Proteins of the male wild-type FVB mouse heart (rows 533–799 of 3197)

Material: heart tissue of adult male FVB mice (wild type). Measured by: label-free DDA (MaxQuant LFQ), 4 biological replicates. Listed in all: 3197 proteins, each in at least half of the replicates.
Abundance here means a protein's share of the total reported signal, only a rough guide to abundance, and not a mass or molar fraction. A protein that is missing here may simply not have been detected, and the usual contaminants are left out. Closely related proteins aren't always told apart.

533. Staphylococcal nuclease domain-containing protein 1 (Snd1) — 0.016%
534. NADH dehydrogenase [ubiquinone] 1 beta subcomplex subunit 6 (Ndufb6) — 0.016%
535. Cadherin-13 (Cdh13) — 0.016%
536. CAP-Gly domain-containing linker protein 1 (Clip1) — 0.016%
537. Myotilin (Myot) — 0.016%
538. Galectin-1 (Lgals1) — 0.016%
539. Integrin alpha-7 (Itga7) — 0.016%
540. Protein FAM162A (Fam162a) — 0.016%
541. Collagen alpha-2(I) chain (Col1a2) — 0.016%
542. Mitochondrial carnitine/acylcarnitine carrier protein (Slc25a20) — 0.016%
543. Catenin alpha-3 (Ctnna3) — 0.016%
544. Cysteine desulfurase (Nfs1) — 0.016%
545. Peptidyl-prolyl cis-trans isomerase FKBP3 (Fkbp3) — 0.016%
546. Large ribosomal subunit protein eL8 (Rpl7a) — 0.016%
547. Clustered mitochondria protein homolog (Cluh) — 0.016%
548. 6-phosphogluconolactonase (Pgls) — 0.016%
549. Small ribosomal subunit protein eS21 (Rps21) — 0.016%
550. Tenascin X (Tnxb) — 0.016%
551. Guanine nucleotide-binding protein G(I)/G(S)/G(T) subunit beta-2 (Gnb2) — 0.016%
552. [Pyruvate dehydrogenase (acetyl-transferring)] kinase isozyme 4, mitochondrial (Pdk4) — 0.015%
553. Large ribosomal subunit protein uL15 (Rpl27a) — 0.015%
554. Heterogeneous nuclear ribonucleoprotein U (Hnrnpu) — 0.015%
555. Phosphoglycerate mutase 1 (Pgam1) — 0.015%
556. T-complex protein 1 subunit eta (Cct7) — 0.015%
557. Small ribosomal subunit protein uS15 (Rps13) — 0.015%
558. RISC-loading complex subunit TARBP2 (Tarbp2) — 0.015%
559. Calcium/calmodulin-dependent protein kinase type II subunit delta (Camk2d) — 0.015%
560. Mitochondrial fission process protein 1 (Mtfp1) — 0.015%
561. cAMP-dependent protein kinase type I-alpha regulatory subunit (Prkar1a) — 0.015%
562. Kininogen-1 (Kng1) — 0.015%
563. Beta-taxilin (Txlnb) — 0.015%
564. Scaffold protein ILK (Ilk) — 0.015%
565. Myosin-14 (Myh14) — 0.015%
566. Probable ATP-dependent RNA helicase DDX5 (Ddx5) — 0.015%
567. Small ribosomal subunit protein uS3 (Rps3) — 0.015%
568. LIM domain only 7 (Lmo7) — 0.015%
569. Large ribosomal subunit protein eL24 (Rpl24) — 0.015%
570. Decorin (Dcn) — 0.015%
571. DnaJ homolog subfamily A member 3, mitochondrial (Dnaja3) — 0.015%
572. Synaptopodin (Synpo) — 0.015%
573. Cytochrome b-c1 complex subunit 9 (Uqcr10) — 0.015%
574. Endonuclease G, mitochondrial (Endog) — 0.015%
575. Protein phosphatase 1 regulatory subunit 3A (Ppp1r3a) — 0.015%
576. Glycerol-3-phosphate dehydrogenase [NAD(+)], cytoplasmic (Gpd1) — 0.015%
577. Medium-chain acyl-CoA ligase ACSF2, mitochondrial (Acsf2) — 0.015%
578. Prostaglandin reductase-3 (Ptgr3) — 0.014%
579. Tropomyosin beta chain (Tpm2) — 0.014%
580. NADH dehydrogenase [ubiquinone] 1 beta subcomplex subunit 2, mitochondrial (Ndufb2) — 0.014%
581. Serpin B6 (Serpinb6) — 0.014%
582. Superoxide dismutase [Cu-Zn] (Sod1) — 0.014%
583. Rab GDP dissociation inhibitor alpha (Gdi1) — 0.014%
584. Small ribosomal subunit protein uS4 (Rps9) — 0.014%
585. Coiled-coil domain-containing protein 141 (Ccdc141) — 0.014%
586. Protein SCO2 homolog, mitochondrial (Sco2) — 0.014%
587. Outer mitochondrial transmembrane helix translocase (Atad1) — 0.014%
588. Large ribosomal subunit protein uL1 (Rpl10a) — 0.014%
589. Short/branched chain specific acyl-CoA dehydrogenase, mitochondrial (Acadsb) — 0.014%
590. PGC-1 and ERR-induced regulator in muscle protein 1 (Perm1) — 0.014%
591. 26S proteasome non-ATPase regulatory subunit 11 (Psmd11) — 0.014%
592. Myosin light chain kinase 3 (Mylk3) — 0.014%
593. Large ribosomal subunit protein bL12m (Mrpl12) — 0.014%
594. Elongation factor 1-alpha 1 (Eef1a1) — 0.014%
595. 2-methoxy-6-polyprenyl-1,4-benzoquinol methylase, mitochondrial (Coq5) — 0.014%
596. Thioredoxin (Txn) — 0.014%
597. Delta-sarcoglycan (Sgcd) — 0.014%
598. Puromycin-sensitive aminopeptidase (Npepps) — 0.014%
599. Alpha-1-syntrophin (Snta1) — 0.014%
600. Oxaloacetate tautomerase Fahd2a, mitochondrial (Fahd2a) — 0.014%
601. Epimerase family protein SDR39U1 (Sdr39u1) — 0.014%
602. Small ribosomal subunit protein eS4 (Rps4x) — 0.014%
603. Transgelin-2 (Tagln2) — 0.014%
604. Ras-related protein Rab-1A (Rab1a) — 0.013%
605. Mimecan (Ogn) — 0.013%
606. Mitochondrial import receptor subunit TOM22 homolog (Tomm22) — 0.013%
607. AP-1 complex subunit beta-1 (Ap1b1) — 0.013%
608. Immunoglobulin heavy constant gamma 2A (Ighg2a/Ighg) — 0.013%
609. 7-methylguanosine phosphate-specific 5'-nucleotidase (Nt5c3b) — 0.013%, seen in 3 of 4
610. Methylthioribose-1-phosphate isomerase (Mri1) — 0.013%
611. Creatine kinase B-type (Ckb) — 0.013%
612. Reticulon-2 (Rtn2) — 0.013%
613. Heterogeneous nuclear ribonucleoprotein H (Hnrnph1) — 0.013%
614. Prostaglandin reductase 2 (Ptgr2) — 0.013%
615. Histone H1.0 (H1-0) — 0.013%
616. Mitochondrial potassium channel ATP-binding subunit (Abcb8) — 0.013%
617. Coiled-coil-helix-coiled-coil-helix domain-containing protein 2 (Chchd2) — 0.013%
618. Gelsolin (Gsn) — 0.013%
619. Enoyl-CoA hydratase domain-containing protein 2, mitochondrial (Echdc2) — 0.013%
620. T-complex protein 1 subunit delta (Cct4) — 0.013%
621. Pre-mRNA-processing factor 40 homolog B (Prpf40b) — 0.013%
622. Ras-related protein Rab-1B (Rab1b) — 0.013%
623. RNA-splicing ligase RtcB homolog (Rtcb) — 0.013%
624. GrpE protein homolog 1, mitochondrial (Grpel1) — 0.013%
625. Protein-L-isoaspartate(D-aspartate) O-methyltransferase (Pcmt1) — 0.013%
626. Enoyl-CoA hydratase domain-containing protein 3, mitochondrial (Echdc3) — 0.013%
627. Alpha-actinin-4 (Actn4) — 0.013%
628. Nidogen-2 (Nid2) — 0.013%
629. Translational activator of cytochrome c oxidase 1 (Taco1) — 0.013%
630. ATP-dependent RNA helicase DDX3X (Ddx3x/D1Pas1) — 0.013%
631. Elongation factor 1-beta (Eef1b) — 0.013%
632. Dystroglycan 1 (Dag1) — 0.013%
633. Transforming, acidic coiled-coil containing protein 2 (Tacc2) — 0.013%
634. Prothrombin (F2) — 0.013%
635. Electron transfer flavoprotein regulatory factor 1 (Etfrf1) — 0.013%
636. eIF5-mimic protein 1 (Bzw2) — 0.013%
637. Glycerol-3-phosphate dehydrogenase 1-like protein (Gpd1l) — 0.013%
638. Large ribosomal subunit protein uL22 (Rpl17) — 0.013%
639. F-actin-capping protein subunit alpha-2 (Capza2) — 0.013%
640. Large ribosomal subunit protein uL13 (Rpl13a) — 0.013%
641. Ornithine aminotransferase, mitochondrial (Oat) — 0.012%
642. ATP-dependent RNA helicase DDX1 (Ddx1) — 0.012%
643. Carbonyl reductase [NADPH] 1 (Cbr1) — 0.012%
644. Complement component 1 Q subcomponent-binding protein, mitochondrial (C1qbp) — 0.012%
645. Sulfide:quinone oxidoreductase, mitochondrial (Sqor) — 0.012%
646. Enoyl-[acyl-carrier-protein] reductase, mitochondrial (Mecr) — 0.012%
647. Palladin (Palld) — 0.012%
648. 26S proteasome regulatory subunit 10B (Psmc6) — 0.012%
649. Laminin subunit alpha-4 (Lama4) — 0.012%
650. Malonyl-CoA decarboxylase, mitochondrial (Mlycd) — 0.012%
651. ATP synthase F(0) complex subunit k, mitochondrial (Atp5mk) — 0.012%
652. Hsc70-interacting protein (St13) — 0.012%
653. NAD(P)H-hydrate epimerase (Naxe) — 0.012%
654. T-complex protein 1 subunit alpha (Tcp1) — 0.012%
655. Metaxin-2 (Mtx2) — 0.012%
656. Sodium/calcium exchanger 1 (Slc8a1) — 0.012%
657. Antithrombin-III (Serpinc1) — 0.012%
658. NADH-cytochrome b5 reductase 3 (Cyb5r3) — 0.012%
659. Transthyretin (Ttr) — 0.012%
660. Alpha-centractin (Actr1a) — 0.012%
661. Valine--tRNA ligase (Vars1) — 0.012%
662. Guanine nucleotide-binding protein G(i) subunit alpha-2 (Gnai2) — 0.012%
663. Mitochondrial-processing peptidase subunit alpha (Pmpca) — 0.012%
664. Delta-aminolevulinic acid dehydratase (Alad) — 0.012%
665. Aldehyde dehydrogenase 1A1 (Aldh1a1) — 0.012%
666. Hydroxyacid-oxoacid transhydrogenase, mitochondrial (Adhfe1) — 0.012%
667. Small ribosomal subunit protein eS26 (Rps26) — 0.012%
668. Thioredoxin reductase 2, mitochondrial (Txnrd2) — 0.012%
669. 3-oxoacyl-[acyl-carrier-protein] reductase (Cbr4) — 0.012%
670. Protein disulfide-isomerase A6 (Pdia6) — 0.012%
671. Programmed cell death 6-interacting protein (Pdcd6ip) — 0.011%
672. Ubiquitin-conjugating enzyme E2 L3 (Ube2l3) — 0.011%
673. 14-3-3 protein eta (Ywhah) — 0.011%
674. Catenin beta-1 (Ctnnb1) — 0.011%
675. Histone H1.5 (H1-5) — 0.011%
676. Large ribosomal subunit protein P1 (Rplp1) — 0.011%
677. Monoglyceride lipase (Mgll) — 0.011%
678. S-formylglutathione hydrolase (Esd) — 0.011%
679. NFU1 iron-sulfur cluster scaffold homolog, mitochondrial (Nfu1) — 0.011%
680. NADH dehydrogenase [ubiquinone] 1 beta subcomplex subunit 11, mitochondrial (Ndufb11) — 0.011%
681. Mannose-6-phosphate isomerase (Mpi) — 0.011%
682. NADH dehydrogenase [ubiquinone] 1 alpha subcomplex subunit 5 (Ndufa5) — 0.011%
683. Adenylosuccinate lyase (Adsl) — 0.011%
684. LIM and senescent cell antigen-like-containing domain protein (Lims1) — 0.011%
685. Vacuolar protein sorting-associated protein 35 (Vps35) — 0.011%
686. Ceruloplasmin (Cp) — 0.011%
687. Pyridoxal phosphate homeostasis protein (Plpbp) — 0.011%
688. GTP-binding nuclear protein Ran (Ran/Rasl2-9) — 0.011%
689. Dynactin subunit 2 (Dctn2) — 0.011%
690. Histidine rich calcium binding protein (Hrc) — 0.011%
691. NEDD8-conjugating enzyme Ubc12 (Ube2m) — 0.011%
692. Cytoplasmic aconitate hydratase (Aco1) — 0.011%
693. WD repeat-containing protein 1 (Wdr1) — 0.011%
694. ATP-dependent 6-phosphofructokinase, liver type (Pfkl) — 0.011%
695. Bcl-2-like protein 13 (Bcl2l13) — 0.011%
696. Small ribosomal subunit protein eS6 (Rps6) — 0.011%
697. Cytosolic 5'-nucleotidase 3A (Nt5c3a) — 0.011%
698. Isoaspartyl peptidase/L-asparaginase (Asrgl1) — 0.011%
699. Aflatoxin B1 aldehyde reductase member 2 (Akr7a2) — 0.011%
700. Proteasome adapter and scaffold protein ECM29 (Ecpas) — 0.011%
701. Heterogeneous nuclear ribonucleoprotein A3 (Hnrnpa3) — 0.011%
702. Heterogeneous nuclear ribonucleoprotein D0 (Hnrnpd) — 0.011%
703. Large ribosomal subunit protein uL5 (Rpl11) — 0.011%
704. C-1-tetrahydrofolate synthase, cytoplasmic (Mthfd1) — 0.011%
705. Small ribosomal subunit protein uS10 (Rps20) — 0.011%
706. Heterochromatin protein 1-binding protein 3 (Hp1bp3) — 0.011%
707. Radixin (Rdx) — 0.011%
708. Cilia- and flagella-associated protein 57 (Cfap57) — 0.011%
709. Gamma-sarcoglycan (Sgcg) — 0.011%
710. Small ribosomal subunit protein RACK1 (Rack1) — 0.011%
711. Transgelin (Tagln) — 0.011%
712. Glutaredoxin-3 (Glrx3) — 0.011%
713. Thioredoxin-dependent peroxide reductase, mitochondrial (Prdx3) — 0.01%
714. 3-ketoacyl-CoA thiolase A, peroxisomal (Acaa1a/Acaa1b) — 0.01%
715. D-2-hydroxyglutarate dehydrogenase, mitochondrial (D2hgdh) — 0.01%
716. Dystrobrevin alpha (Dtna) — 0.01%
717. Heat shock 70 kDa protein 12B (Hspa12b) — 0.01%
718. Dynein light chain 2, cytoplasmic (Dynll2/Dynll1) — 0.01%
719. Large ribosomal subunit protein eL36 (Rpl36) — 0.01%
720. Fatty acid-binding protein 5 (Fabp5) — 0.01%
721. Serotransferrin (Tf) — 0.01%
722. Regulator of microtubule dynamics protein 1 (Rmdn1) — 0.01%
723. Proline rich basic protein 1 (Prob1) — 0.01%
724. Coiled-coil domain-containing protein 90B, mitochondrial (Ccdc90b) — 0.01%
725. Heat shock protein beta-2 (Hspb2) — 0.01%
726. Adenylyl cyclase-associated protein 2 (Cap2) — 0.01%
727. Myopalladin (Mypn) — 0.01%
728. Protein kinase C and casein kinase substrate in neurons protein 2 (Pacsin2) — 0.01%
729. Xin actin-binding repeat-containing protein 2 (Xirp2) — 0.01%
730. Large ribosomal subunit protein uL15m (Mrpl15) — 0.01%
731. Large ribosomal subunit protein uL23 (Rpl23a) — 0.01%
732. Lamina-associated polypeptide 2, isoforms beta/delta/epsilon/gamma (Tmpo) — 0.01%
733. Actin-related protein 3 (Actr3) — 0.0099%
734. Rho GDP-dissociation inhibitor 1 (Arhgdia) — 0.0099%
735. Nucleosome assembly protein 1-like 4 (Nap1l4) — 0.0099%
736. Target of Myb1 membrane trafficking protein (Tom1) — 0.0099%
737. 26S proteasome regulatory subunit 7 (Psmc2) — 0.0098%
738. Eukaryotic translation initiation factor 4 gamma 1 (Eif4g1) — 0.0097%
739. Eukaryotic translation initiation factor 2 subunit 1 (Eif2s1) — 0.0097%
740. Cullin-associated NEDD8-dissociated protein 1 (Cand1) — 0.0097%
741. Tubulin beta-5 chain (Tubb5) — 0.0097%
742. NADPH-dependent 3-demethoxyubiquinone 3-hydroxylase, mitochondrial (Coq7) — 0.0096%
743. Chloride intracellular channel protein 4 (Clic4) — 0.0096%
744. PRA1 family protein 3 (Arl6ip5) — 0.0096%
745. Complex I intermediate-associated protein 30, mitochondrial (Ndufaf1) — 0.0096%
746. Adenylyl cyclase-associated protein 1 (Cap1) — 0.0096%
747. Proteasome subunit alpha type-7 (Psma7/Psma8) — 0.0096%
748. Ras-related protein Rap-1b (Rap1b) — 0.0096%
749. Eukaryotic translation initiation factor 5A-1 (Eif5a) — 0.0096%
750. Hydroxymethylglutaryl-CoA lyase, mitochondrial (Hmgcl) — 0.0095%
751. Beta-sarcoglycan (Sgcb) — 0.0094%
752. Echinoderm microtubule-associated protein-like 1 (Eml1) — 0.0094%
753. Small ribosomal subunit protein uS8 (Rps15a) — 0.0093%
754. OCIA domain-containing protein 1 (Ociad1) — 0.0093%
755. Iron-sulfur cluster assembly factor IBA57, mitochondrial (Iba57) — 0.0093%
756. Apolipoprotein E (Apoe) — 0.0093%
757. Cytoplasmic dynein 1 light intermediate chain 1 (Dync1li1) — 0.0092%
758. ATP-dependent (S)-NAD(P)H-hydrate dehydratase (Naxd) — 0.0092%
759. Myosin regulatory light polypeptide 9 (Myl9) — 0.0092%
760. Corrinoid adenosyltransferase MMAB (Mmab) — 0.0092%
761. Splicing factor, proline- and glutamine-rich (Sfpq) — 0.0092%
762. Large ribosomal subunit protein uL14 (Rpl23) — 0.0092%
763. Ras suppressor protein 1 (Rsu1) — 0.0091%
764. Kinectin (Ktn1) — 0.0091%
765. Large ribosomal subunit protein eL27 (Rpl27) — 0.0091%
766. Nucleolin (Ncl) — 0.0091%
767. Cordon-bleu protein-like 1 (Cobll1) — 0.0091%
768. 5'-AMP-activated protein kinase catalytic subunit alpha-1 (Prkaa1) — 0.0091%
769. Agrin (Agrn) — 0.009%
770. Calpain-2 catalytic subunit (Capn2) — 0.009%
771. 1,4-alpha-glucan-branching enzyme (Gbe1) — 0.009%
772. 26S proteasome regulatory subunit 8 (Psmc5) — 0.009%
773. COX assembly mitochondrial protein homolog (Cmc1) — 0.009%
774. Ubiquitin-conjugating enzyme E2 variant 1 (Ube2v1/Ube2v2) — 0.009%
775. 14-3-3 protein theta (Ywhaq) — 0.0089%
776. Voltage-dependent calcium channel subunit alpha-2/delta-1 (Cacna2d1) — 0.0089%
777. Glutathione peroxidase 1 (Gpx1) — 0.0089%
778. Long-chain fatty acid transport protein 1 (Slc27a1) — 0.0089%
779. 26S proteasome regulatory subunit 6A (Psmc3) — 0.0089%
780. Nucleolar protein 3 (Nol3) — 0.0089%
781. 26S proteasome non-ATPase regulatory subunit 13 (Psmd13) — 0.0089%
782. Cytochrome c oxidase subunit 7A2-like, mitochondrial (Cox7a2l) — 0.0088%
783. Proteasome subunit alpha type-1 (Psma1) — 0.0088%
784. Isochorismatase domain-containing protein 1 (Isoc1) — 0.0088%
785. NAD-dependent protein deacylase sirtuin-5, mitochondrial (Sirt5) — 0.0088%
786. Actin-related protein 2/3 complex subunit 4 (Arpc4) — 0.0087%
787. Cysteine-rich protein 1 (Crip1) — 0.0087%
788. Cytochrome c oxidase assembly factor 3 homolog, mitochondrial (Coa3) — 0.0087%
789. L-2-hydroxyglutarate dehydrogenase, mitochondrial (L2hgdh) — 0.0087%
790. Eukaryotic translation initiation factor 3 subunit A (Eif3a) — 0.0086%
791. Band 3 anion transport protein (Slc4a1) — 0.0086%
792. Cytosolic acyl coenzyme A thioester hydrolase (Acot7) — 0.0086%
793. Optic atrophy 3 protein homolog (Opa3) — 0.0086%
794. DnaJ homolog subfamily B member 4 (Dnajb4) — 0.0086%
795. Calreticulin (Calr) — 0.0085%
796. D-glutamate cyclase, mitochondrial (Dglucy) — 0.0085%
797. Beta-parvin (Parvb) — 0.0084%
798. E3 ubiquitin-protein ligase NEDD4 (Nedd4) — 0.0084%
799. 26S proteasome non-ATPase regulatory subunit 1 (Psmd1) — 0.0084%